Saccharomyces cerevisiae EPL1 Enhancer of polycomb-like protein 1

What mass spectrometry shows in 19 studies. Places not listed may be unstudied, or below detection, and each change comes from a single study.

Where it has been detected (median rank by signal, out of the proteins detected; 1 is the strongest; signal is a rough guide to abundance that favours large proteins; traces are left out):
colonies; #1400 of 2500 (1 study)
cultured cells; #2100 of 3800 (13 studies, middle half 820 to 2500)

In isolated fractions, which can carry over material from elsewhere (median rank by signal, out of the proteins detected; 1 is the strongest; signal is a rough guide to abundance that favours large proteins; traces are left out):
cultured cells, cytosol; #97 of 2600 (1 study)
cultured cells, 24,000 g pellet; #140 of 3400 (1 study)
cultured cells, 6,000 g pellet; #180 of 4000 (1 study)
cultured cells, 12,000 g pellet; #180 of 3600 (1 study)
cultured cells, 78,000 g pellet; #180 of 2800 (1 study)
cultured cells, 3,000 g pellet; #430 of 3900 (1 study)
cultured cells, chromatin; #480 of 4600 (1 study)
cultured cells, 1,000 g pellet; #530 of 3900 (1 study)

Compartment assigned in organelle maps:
nucleus; yeast cells

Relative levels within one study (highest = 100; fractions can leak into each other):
fractions of cultured cells: cytosol 100, 6,000 g pellet 35, 24,000 g pellet 33, 78,000 g pellet 31, down to 1,000 g pellet 2

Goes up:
42 °C for 30 min vs 25 °C, control strain [Saccharomyces cerevisiae anchor-away strain cells]: 4.1-fold (n=3)

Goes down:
tunicamycin (4 h) vs untreated, in rpn4 deletion cells [wild-type Saccharomyces cerevisiae cells grown in SCD medium]: 2.6-fold (n=4)
Zeocin vs untreated, in wild-type cells [chromatin fraction of alpha-factor G1-arrested Saccharomyces cerevisiae cells]: 1.4-fold (n=3)

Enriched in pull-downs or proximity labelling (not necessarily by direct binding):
HA-PUB1 WT pull-down vs background control pull-down [anti-HA pull-downs from Saccharomyces cerevisiae cell lysates]: 5.1-fold (n=5)

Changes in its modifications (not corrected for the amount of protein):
T3 phosphorylation (P43572): nitrogen starvation vs exponential growth, wild type [Saccharomyces cerevisiae wild-type cells grown in synthetic dextrose complete medium]: 2-fold higher (n=6)